## TGOLN (TGN38) BioID proximity labelling in cultured mouse cortical neurons

Cultured mouse cortical neurons expressed TGOLN fused to the promiscuous biotin ligase BioID, which biotinylates proteins within a few nanometres of the bait. Biotinylated proteins were captured on streptavidin beads and compared with those labelled by a luciferase–BioID fusion, which marks nonspecific background. TGOLN (TGN38) is a single-pass membrane protein of the trans-Golgi network that cycles to the cell surface and back through endosomes.

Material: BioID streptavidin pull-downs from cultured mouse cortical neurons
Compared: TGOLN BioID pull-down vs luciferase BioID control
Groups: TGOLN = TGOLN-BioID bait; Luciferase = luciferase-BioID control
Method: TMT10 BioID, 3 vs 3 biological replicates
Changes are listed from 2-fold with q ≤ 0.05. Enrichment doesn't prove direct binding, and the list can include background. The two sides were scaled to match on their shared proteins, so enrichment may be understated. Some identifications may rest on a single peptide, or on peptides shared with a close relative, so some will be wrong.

Of 981 proteins tested, 42 were enriched.

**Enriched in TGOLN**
Vps51, Vacuolar protein sorting-associated protein 51 homolog — 3.3x
Arfip2, Arfaptin-2 — 3.1x
Agfg1, Arf-GAP domain and FG repeat-containing protein 1 — 3.1x
Kiaa0319l, Dyslexia-associated protein KIAA0319-like protein — 3x
Scamp1, Secretory carrier-associated membrane protein 1 — 3x
Clint1, Clathrin interactor 1 — 3x
Fam177a1, Protein FAM177A1 — 3x
Elapor1, Endosome/lysosome-associated apoptosis and autophagy regulator 1 — 3x
Snx3, Sorting nexin-3 — 2.9x
Slc7a14, Solute carrier family 7 member 14 — 2.7x
Slc12a5, Solute carrier family 12 member 5 — 2.7x
Trappc12, Trafficking protein particle complex subunit 12 — 2.6x
Trappc13, Trafficking protein particle complex subunit 13 — 2.6x
Elapor2, Endosome/lysosome-associated apoptosis and autophagy regulator family member 2 — 2.6x
Lnpep, Leucyl-cystinyl aminopeptidase — 2.6x
Rundc3a, RUN domain-containing protein 3A — 2.6x
Vps33b, Vacuolar protein sorting-associated protein 33B — 2.6x
Fam219a, Protein FAM219A — 2.5x
Aqp4, Aquaporin-4 — 2.5x
Kcnb2, Potassium voltage-gated channel subfamily B member 2 — 2.4x
Vipas39, Spermatogenesis-defective protein 39 homolog — 2.4x
Slc4a4, Electrogenic sodium bicarbonate cotransporter 1 — 2.4x
Trappc11, Trafficking protein particle complex subunit 11 — 2.4x
Fam131b, Protein FAM131B — 2.4x
Rabl6, Rab-like protein 6 — 2.4x
Cpd, Carboxypeptidase D — 2.3x
Fam234b, Protein FAM234B — 2.3x
Slc32a1, Vesicular inhibitory amino acid transporter — 2.3x
Hcn1, Potassium/sodium hyperpolarization-activated cyclic nucleotide-gated channel 1 — 2.3x
Purg, Purine-rich element-binding protein gamma — 2.2x
Synrg, Synergin gamma — 2.2x
Rufy3, Protein RUFY3 — 2.2x
Lrba, Lipopolysaccharide-responsive and beige-like anchor protein — 2.2x
Arfgef1, Brefeldin A-inhibited guanine nucleotide-exchange protein 1 — 2.2x
Igf2r, Cation-independent mannose-6-phosphate receptor — 2.2x
Rrbp1, Ribosome-binding protein 1 — 2.2x
Stxbp5l, Syntaxin-binding protein 5-like — 2.1x
Rufy2, RUN and FYVE domain-containing protein 2 — 2.1x
Slc12a4, Solute carrier family 12 member 4 — 2.1x
Nbea, Neurobeachin — 2.1x
Arfgap1, ADP-ribosylation factor GTPase-activating protein 1 — 2.1x
Vamp2, Vesicle-associated membrane protein 2 — 2x

Many of the enriched proteins are membrane-trafficking machinery of the Golgi–endosome route, including GARP complex subunit Vps51, several TRAPP subunits, sorting nexin-3, the clathrin adaptor Clint1 and arfaptin-2. Aquaporin-4 and the sodium bicarbonate cotransporter Slc4a4 are usually astrocytic, so glia in the culture likely contribute some labelled proteins.